# Transferrin receptor (TFRC), Chlorocebus sabaeus [A0A0D9R866]

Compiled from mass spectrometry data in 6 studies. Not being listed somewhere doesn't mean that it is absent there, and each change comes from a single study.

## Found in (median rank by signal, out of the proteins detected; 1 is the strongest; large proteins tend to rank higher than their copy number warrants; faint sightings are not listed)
Vero E6 cells (Chlorocebus sabaeus with Severe acute respiratory syndrome coronavirus 2): rank 230 of 1600 (5 studies, 150 to 2400)
COS-7 cells: rank 660 of 7900 (1 study)
Vero E6 cells: rank 1500 of 5100 (2 studies, 260 to 2700)